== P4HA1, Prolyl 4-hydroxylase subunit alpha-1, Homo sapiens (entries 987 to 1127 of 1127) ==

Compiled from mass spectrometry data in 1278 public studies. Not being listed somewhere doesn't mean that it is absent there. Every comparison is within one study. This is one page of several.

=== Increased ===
- tissue-engineered human veins; reconditioning with whole blood vs decellularized: 4.5× (n=15)
- secreted proteins in culture medium of human WI-26 fibroblasts; GRASP55 knockout vs wild type: 2× (n=4)

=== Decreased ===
- human A1847 ovarian cancer cells; dBET6-resistant vs parental: 1.7× (n=4)
- human A1847 ovarian cancer cells; thalidomide-degrader-resistant vs parental: 2.1× (n=4)
- human A549 lung adenocarcinoma cells; bleomycin (60 ug/mL, 72 h) vs DMSO control: 1.8× (n=5)
- human ASC/TERT1 adipose-derived mesenchymal stem cells carrying an empty vector; osteogenic induction for 14 days vs growth medium (day 0), mock control cells: 2.8× (n=3)
- human ASC/TERT1 adipose-derived mesenchymal stem cells carrying a control shRNA vector; osteogenic induction for 14 days vs growth medium (day 0), control shRNA cells: 4.8× (n=3)
- human BxPC-3 pancreatic ductal adenocarcinoma cells; RS-35d (20 µM, 24 h) vs DMSO vehicle: 3.6× (n=3)
- human Caki-1 clear cell renal carcinoma cells; ERRα shRNA knockdown vs control shRNA: quantified only in shCtrl (n=3)
- human Calu-3 cells; SARS-CoV-2 infection (24 h) vs mock: 1.5× (n=3)
- colorectal cancer patient-derived organoid cells expanded in culture; interferon gamma (600 ng/ml, 48 h) vs DMSO vehicle control: 1.9× (n=3)
- conditioned basal media from primary human coronary artery smooth muscle cells; L37AY40A mutant anastellin (30 µM, 24 h) vs untreated: 2.4× (n=3)
- cortical neurons differentiated from human induced pluripotent stem cells vs neural progenitor cells differentiated from human induced pluripotent stem cells; neurons vs neural progenitor cells: 3× (n=6)
- 10-week cortical organoids differentiated from human induced pluripotent stem cells vs human induced pluripotent stem cells (UCLiOO017-A-1 line); cortical organoids (BrainPhys medium) vs undifferentiated iPSCs: 1.8× (n=3)
- cultured human cells (FamC set); Torin vs DMSO: 1.3× (n=4)
- human neural stem cells differentiated in culture for 14 days vs human neural stem cells in culture; 14 days of differentiation (PBS) vs undifferentiated: 2.1× (n=3)
- human neocortex-derived neuroepithelial stem cell cultures; 90 days of differentiation vs undifferentiated stem cells: 1.6× (n=3)
- laser-microdissected epithelial cells from human fallopian tube lesions and high-grade serous carcinoma; STIL vs FOXJ1-negative epithelium: 1.8× (n=8)
- nuclear fraction of primary human foreskin fibroblasts; HSV-1 RF (3 h) vs mock: 2.5× (n=3)
- human HEK293T cells; cysteine-free vs cysteine-containing medium, LRRC58 siRNA: 1.5× (n=3)
- hepatic progenitor cells (day 9 of differentiation) derived from human embryonic stem cells; HNF4A DNA-binding domain deletion vs wild type, at day 9: 8.2× (n=4)
- immature hepatocytes (day 16 of differentiation) derived from human embryonic stem cells; HNF4A DNA-binding domain deletion vs wild type, at day 16: 5× (n=4)
- 3D spheroids of primary human hepatocytes; elafibranor (5x Cmax, 7 days) vs DMSO vehicle: 1.9× (n=5)
- ionizing radiation-induced senescent human hTERT RPE-1 cells; PRDX6 siRNA vs non-targeting siRNA, in senescent cells: 1.6× (n=8)
- polysomes isolated from human Huh7 cells; poliovirus (3 h) vs mock: 2.9× (n=3)
- polysomes isolated from human Huh7 cells; poliovirus (4 h) vs mock: 3.4× (n=3)
- human imBMEP-A immortalized bone marrow erythroid progenitor cells; day 7 vs day 0 of differentiation: 2× (n=8)
- H9 human embryonic stem cells differentiating into induced neurons by NGN2 induction; day 12 vs day 0 of neuronal differentiation: 1.6× (n=2)
- human iPSC-derived cells carrying doxycycline-inducible NGN2, cultured feeder-free; day 7 of neuronal induction vs undifferentiated iPSCs: 4.2× (n=3)
- human iPSC-derived cells carrying doxycycline-inducible NGN2, cultured feeder-free; day 14 of neuronal induction vs undifferentiated iPSCs: 2.6× (n=3)
- human induced pluripotent stem cells 201B7 vs human dermal fibroblasts HDF1388 in culture; iPSC 201B7 vs parental dermal fibroblasts: 19× (n=3)
- laser-microdissected inner epidermis (excluding stratum corneum) of human skin biopsies; lesional vs non-lesional skin of psoriasis patients: 1.5× (n=8)
- human NGN3-inducible iPSC-derived neurons (NGN3m line) differentiated in culture; day 5 vs day 3 of doxycycline-induced NGN3 differentiation: 1.5× (n=3)
- human K029A melanoma cells; chronic BRAF-inhibitor resistant vs parental, both DMSO-treated: 1.5× (n=3)
- human K562 chronic myeloid leukemia cells and their imatinib-resistant derivative ImR; imatinib-resistant ImR vs parental K562, both drug-free: 1.6× (n=4)
- fresh-frozen tumour tissue from patients with liver or bile duct cancers; hepatocellular carcinoma vs intrahepatic cholangiocarcinoma on normal liver: 3.1× (n=6)
- human MCF7 breast cancer cells; long-term estrogen-deprived (LTED) vs parental, both serum-starved and unstimulated: 1.5× (n=3)
- human MCF7 breast cancer cells; long-term estrogen-deprived (LTED) cells in their own estrogen-free medium vs parental cells in normal medium: 1.5× (n=3)
- human MCF7 breast cancer cells; long-term estrogen deprivation vs parental regular medium: 1.7× (n=3)
- human MDA-MB-231 triple-negative breast cancer cells; TR-57 (150 nM, 48 h) vs DMSO vehicle: 2× (n=11)
- human MDA-MB-435 cells; CPYPP (10 µM, 24 h) vs untreated: 2× (n=2)
- WHO grade I meningioma tumour tissue from patients; formalin-fixed paraffin-embedded vs fresh frozen preservation: 1.7× (n=8)
- extracellular vesicles secreted by human MOLM-14 acute myeloid leukemia cells; 100 nM crenolanib vs DMSO control: 1.5× (n=3)
- extracellular vesicles secreted by human MOLM-14 acute myeloid leukemia cells; 10 nM crenolanib plus 50 nM HPI-1 vs DMSO control: 1.4× (n=3)
- human NB1 neuroblastoma cells; ALKAL2 with lorlatinib vs ALKAL2 alone, 24 h: 1.4× (n=2)
- human NB4 promyelocytic leukemia cells differentiated with ATRA for 7 days; SKAP2 knockout vs wild type: 2.1× (n=3)
- human OCI-Ly8 diffuse large B cell lymphoma cells; DOT1L inhibitor plus EZH2 inhibitor vs DMSO: 1.6× (n=4)
- human OE33 oesophageal adenocarcinoma cells; radioresistant OE33R vs parental radiosensitive OE33P: 1.8× (n=4)
- human RD embryonal rhabdomyosarcoma cells; STAU1 knockdown vs control: 1.9× (n=3)
- human ReNcell neural stem cells differentiated into neurons; day 18 vs day 0 of neuronal induction, 2D culture: 1.6× (n=2)
- human induced pluripotent stem cell-derived retinal pigment epithelium monolayers; 48 h after enzymatic dissociation vs undissociated monolayer: 1.7× (n=3)
- human RPE1 cells arrested in G1 with palbociclib; enlarged cells vs contact-inhibited cells, both in palbociclib for 6 days: 2× (n=3)
- in vitro differentiated human SGBS adipocytes; 10 µM TBBPA vs DMSO (4 days): 1.9× (n=4)
- in vitro differentiated human SGBS adipocytes; 10 µM TBBPA vs DMSO (8 days): 3.3× (n=4)
- in vitro differentiated human SGBS adipocytes; 10 µM TCBPA vs DMSO (8 days): 2.8× (n=4)
- human SH-SY5Y neuroblastoma cells; differentiated vs undifferentiated, wild type: 4.1× (n=3)
- human SKBR3 cells; 10-fold excess cysteine vs complete medium (24 h): 2.2× (n=3)
- sonicate fluid from arthroplasty components removed at revision surgery from people; periprosthetic joint infection vs non-infectious arthroplasty failure: 4.6× (n=24)
- human U-2 OS osteosarcoma cells; 32 °C vs 37 °C in non-silencing control cells: 1.6× (n=4)
- human U-2 OS osteosarcoma cells; 32 °C vs 37 °C in CPSF6 knockdown cells: 2× (n=4)
- chromatin fraction of human U2OS cells; H2O2 (60 min) vs untreated: 1.5× (n=4)
- human U937 promonocytic cells; prostratin vs untreated: 1.3× (n=3)
- human UM-Chor1 chordoma cells expressing Cas9; TBXT-inhibiting DARPin D4 vs control DARPin E3_5, both with non-targeting sgRNA: 1.9× (n=3)
- human UM-Chor1 chordoma cells expressing Cas9; TBXT-inhibiting DARPin D4 vs control DARPin E3_5, both with IGFBP3 knockout: 2.2× (n=3)

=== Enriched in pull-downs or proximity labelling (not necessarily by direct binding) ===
- anti-V5 pull-downs from human A549 cells expressing doxycycline-induced V5-tagged proteins; V5-MSR1 pull-down vs V5-EGFP pull-down, both after IFNα: quantified only in MSR1 IFN (n=3)
- anti-HA Lyso-IP from human ARPE19 cells; TMEM192-HA Lyso-IP of wild type cells vs cells without HA tag: 2.3× (n=4)
- anti-FLAG pull-downs from human cells expressing FLAG-tagged constructs; RP11-433J24.5 microprotein pull-down vs FLAG control: quantified only in RP11-433J24.5 bait (n=3)
- RHBDL4 substrate-trap pull-downs from human cells; RHBDL4 Dap trap vs catalytically dead Ala RHBDL4: quantified only in Dap trap (n=3)
- streptavidin pull-downs of biotinylated proteins from human cells expressing APEX constructs; APEX-KCNK3 pull-down vs YFP or empty-vector control: 4.7× (n=3)
- anti-EZH2 pull-downs from human DIPG007 diffuse midline glioma cells vs anti-IgG control pull-downs from human DIPG007 diffuse midline glioma cells; EZH2 pull-down vs IgG control: 3.9× (n=3)
- anti-RING1B pull-downs from human fibroblasts vs anti-IgG pull-downs from human fibroblasts; RING1B pull-down vs IgG control, quiescent cells: 2.8× (n=3)
- BioID streptavidin pull-downs of BirA*-GR from human Flp-In T-REx 293 cells vs streptavidin pull-downs of BirA* control from human Flp-In T-REx 293 cells; BirA*-GR pull-down vs BirA* alone, both with dexamethasone: quantified only in GR Dex (n=2)
- tagged-bait pull-downs from human Flp-In T-REx 293 cells; ADAR1 p150 wild-type bait vs GFP control bait, no interferon: 6.2× (n=2)
- tagged-bait pull-downs from human Flp-In T-REx 293 cells; ADAR1 p110 EAA mutant bait vs GFP control bait, no interferon: 3.8× (n=3)
- tagged-bait pull-downs from human Flp-In T-REx 293 cells; ADAR1 p150 EAA mutant bait vs GFP control bait, no interferon: 4.2× (n=3)
- tagged-bait pull-downs from human Flp-In T-REx 293 cells; ADAR1 p150 EAA mutant bait vs GFP control bait, interferon treated: 3.4× (n=3)
- immunoprecipitates from DSP-crosslinked human HCT116 cells; anti-Protrudin immunoprecipitation vs no-antibody control: 3.5× (n=3)
- anti-FLAG pull-downs from human Flp-In T-REx HEK293 cells inducibly expressing V5-FLAG-tagged GCase or empty vector; wild-type GCase pull-down vs empty vector control: 5.7× (n=2)
- anti-FLAG pull-downs from human Flp-In T-REx HEK293 cells inducibly expressing V5-FLAG-tagged GCase or empty vector; E326K GCase pull-down vs empty vector control: 5× (n=2)
- anti-FLAG pull-downs from human Flp-In T-REx HEK293 cells inducibly expressing V5-FLAG-tagged GCase or empty vector; L444P GCase pull-down vs empty vector control: 5.4× (n=2)
- anti-FLAG pull-downs from human HEK293 cells stably expressing FLAG-HA-EPOP vs anti-FLAG pull-downs from human HEK293 cells stably expressing FLAG-HA-GFP; EPOP C-terminal mutant pull-down vs GFP alone: quantified only in EPOP Cterm mutant (n=4)
- immunoprecipitates from human HEK293 cells expressing mouse FAME; FAME immunoprecipitation vs negative control immunoprecipitation: 8.6× (n=6)
- anti-FLAG pull-downs from human HEK293T cells; FLAG-SCRIB pull-down vs control pull-down: 69× (n=9)
- anti-GFP pull-downs from human HEK293T cells transiently expressing GFP-fusion proteins; GFP-TRIB3 pull-down vs GFP alone: 17× (n=3)
- anti-GFP pull-downs from human HEK293T cells transiently expressing GFP-fusion proteins; GFP-TRIB3 N-terminal deletion pull-down vs GFP alone: 21× (n=3)
- anti-GFP pull-downs from human HEK293T cells transiently expressing GFP-fusion proteins; GFP-TRIB3 C-terminal deletion pull-down vs GFP alone: 26× (n=3)
- anti-GFP pull-downs from human HEK293T cells transiently expressing GFP-fusion proteins; GFP-TRIB2 pull-down vs GFP alone: 2.9× (n=3)
- streptavidin pull-downs of biotinylated proteins from human HEK293T cells transiently expressing APEX2 fusion proteins; GPER1-APEX2 proximity labelling vs APEX2-NES control: 22× (n=3)
- streptavidin pull-downs of biotinylated proteins from human HEK293T cells transiently expressing APEX2 fusion proteins; GPER1-APEX2 with estradiol vs APEX2-NES control: 22× (n=3)
- streptavidin pull-downs of biotinylated proteins from human MRC-5/hTERT lung fibroblasts expressing TurboID fusions; IFNAR1-TurboID vs Lyn11-GFP-TurboID, both with IFN-α2 for 60 min: quantified only in IFNAR1 60 min (n=3)
- streptavidin pull-downs from patient-derived glioblastoma culture U3017MG; endocytosed biotinylated capture vs control capture, hypoxia: 7.5× (n=3)
- anti-FLAG pull-downs from human THP1 cells; FLAG-KANSL2 pull-down vs parental cells without tag: 2.1× (n=4)
- anti-FLAG pull-downs from human THP1 cells; FLAG-KANSL3 pull-down vs parental cells without tag: 2.2× (n=4)
- streptavidin pull-downs from human U2OS Flp-In T-REx cells expressing TurboID fusions, induced with tetracycline for 24 h; TurboID-Δ133p53α pull-down vs TurboID alone: 2.4× (n=3)
- streptavidin pull-downs from human U87MG glioma cells; endocytosed biotinylated capture vs control capture, normoxia: 2.8× (n=3)

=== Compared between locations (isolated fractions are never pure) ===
- Homo sapiens; embryonal carcinoma cells vs foreskin fibroblasts: 1.6× lower (n=3)
- Homo sapiens; primary adipocytes vs stromal vascular fraction: 2.4× lower (n=7)
- Homo sapiens; blood outgrowth endothelial cells vs umbilical vein endothelial cells, both untreated: 3× higher (n=3)
- Homo sapiens culture medium; CAF secretome vs colorectal cancer cell secretome: 2.1× higher (n=9)
- Homo sapiens; cancer-associated fibroblasts vs cancer cell lines: 5.9× higher (n=3)
- Homo sapiens cardiac progenitor cells extracellular vesicles; P2 subpopulation vs unfractionated bulk sEVs: 1.7× higher (n=4)
- Homo sapiens CD4+ T cells; membrane/organelle fraction vs cytosol, resting cells: 5.1× higher (n=3)
- cortical brain tissue of healthy adult humans; isolated cerebral vessels vs bulk cortical tissue: 3.6× higher (n=4)
- FACS-sorted cells from human cerebral organoids carrying a DCX-YFP reporter; DCX-YFP high vs DCX-YFP negative cells, time point 1: 3.8× lower (n=3)
- Homo sapiens cultured cells; nucleus vs cytoplasm in mock-infected cells: 1.8× lower (n=4)
- Homo sapiens; cultured fibroblasts vs cultured keratinocytes: 7.5× higher (n=5)
- Homo sapiens; fibroblasts vs embryonic stem cells: 6× higher (n=3)
- Homo sapiens; fibroblasts vs iPSCs: 4.4× higher (n=3)
- Homo sapiens; foreskin fibroblasts vs H9 embryonic stem cells: 2.8× higher (n=3)
- Homo sapiens; foreskin fibroblasts vs HS980 embryonic stem cells: 3× higher (n=3)
- Homo sapiens foreskin fibroblasts; nuclear vs cytoplasmic fraction, mock-infected: 2.2× lower (n=3)
- Homo sapiens HBMEC/ciB cells; plasma membrane vs crude membrane in HBMEC/ciB cells: 1.5× lower (n=3)
- Homo sapiens plasma membrane; HBMEC/ciB vs hCMEC/D3 plasma membrane: 1.7× lower (n=3)
- Homo sapiens hCMEC/D3 cells; plasma membrane vs crude membrane in hCMEC/D3 cells: 1.8× lower (n=3)
- Homo sapiens; immortalized HCMEC/D3 cells vs primary HBMVEC: 1.5× lower (n=3)
- Homo sapiens; HCT116 vs HCT15 cells, both with BSA vehicle: 2.1× lower (n=6)
- Homo sapiens HEK293F cells; nuclear fraction vs cytoplasmic fraction: 2.5× lower (n=4)
- human HEK293T cells expressing cleavable epitope-tagged REEP5; microsomes vs cell lysate: 2.3× higher (n=3)
- human HEK293T cells expressing cleavable epitope-tagged SEC61b; microsomes vs cell lysate: 2.2× higher (n=3)
- Homo sapiens; hepatic stellate cells vs hepatocytes: 28× higher (n=3)
- Homo sapiens; HepG2 cells vs PH5CH hepatocytes: 1.6× higher (n=3)
- Homo sapiens; Huh-7 Lunet hepatoma cells vs HEK293 cells: 1.7× higher (n=4)
- Homo sapiens; KURAMOCHI vs OVSAHO cells: 1.8× higher (n=6)
- Homo sapiens; KURAMOCHI vs NIHOVCAR3 cells: 3.7× higher (n=6)
- Homo sapiens; KURAMOCHI vs CAOV3 cells: 2.3× higher (n=6)
- extracellular vesicles from human MDA-MB-231 breast cancer cells; MoVes vs small EVs: 9.8× higher (n=3)
- human neural stem cells; nucleus vs whole cell input: 1.8× lower (n=4)
- human neural stem cells; nucleus vs cytosol: 2× lower (n=4)
- Homo sapiens; hSYN1::dTomato+ neurons vs SOX2::EGFP+ progenitors at day 40: 2.5× lower (n=3)
- Homo sapiens; hSYN1::dTomato+ neurons vs SOX2::EGFP+ progenitors at day 60: 3× lower (n=3)
- Homo sapiens; hSYN1::dTomato+ neurons vs SOX2::EGFP+ progenitors at day 90: 3.2× lower (n=3)
- Homo sapiens; hSYN1::dTomato+ neurons vs SOX2::EGFP+ progenitors at day 120: 1.5× lower (n=3)
- Homo sapiens; ductal organoids vs exocrine tissue: 10× higher (n=2)
- Homo sapiens; stroma vs tumor epithelium: 2.4× higher (n=15)
- Homo sapiens; PC3 vs 22RV1 cells, both vehicle controls in full medium: 5.2× higher (n=2)
- Homo sapiens; SCC-25 cells vs HSC-6 cells: 2.4× higher (n=3)
- Homo sapiens; skull vs vertebra: 1.8× higher (n=15)
- Homo sapiens trophectoderm stem cells; extracellular vesicles vs whole cell lysate: 1.5× lower (n=6)

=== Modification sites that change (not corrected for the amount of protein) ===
- K270 acetylation (P13674): human JJN3 multiple myeloma cells; KANSL2 knockout vs wild type: 1.7× lower (n=4)
- T272 phosphorylation (P13674): human PANC-1 pancreatic carcinoma cells; vvDD-IL2 vaccinia virus infection vs mock: 1.9× higher (n=4)
- T364 phosphorylation (P13674): human HepG2 cells; 10% serum (10 min) vs untreated: 2× higher (n=4)